# PqqA binding protein 1 (pqqD1) in Pseudomonas putida

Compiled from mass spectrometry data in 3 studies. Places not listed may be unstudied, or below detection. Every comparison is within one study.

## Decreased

isoprenol vs no isoprenol — Pseudomonas putida KT2440 strain HGL0500 cultured in M9 glucose medium — 65-fold (n=3)
isoprenol vs no isoprenol — Pseudomonas putida KT2440 strain HGL0638 cultured in M9 glucose medium — 3.2-fold (n=3)
isoprenol vs no isoprenol — Pseudomonas putida KT2440 strain HGL0640 cultured in M9 glucose medium — 2-fold (n=3)
CRISPRi of PP_0812, PP_0815 vs control strain — Pseudomonas putida KT2440 isoprenol-producing CRISPRi strains — 26-fold (n=3)
CRISPRi of PP_0812, PP_4189 vs control strain — Pseudomonas putida KT2440 isoprenol-producing CRISPRi strains — 58-fold (n=3)
CRISPRi of PP_0813, PP_0814 vs control strain — Pseudomonas putida KT2440 isoprenol-producing CRISPRi strains — 6.4-fold (n=3)
50 uM PQQ vs DMSO, start-phase culture — Pseudomonas putida KT2440 cells — 1.6-fold (n=4)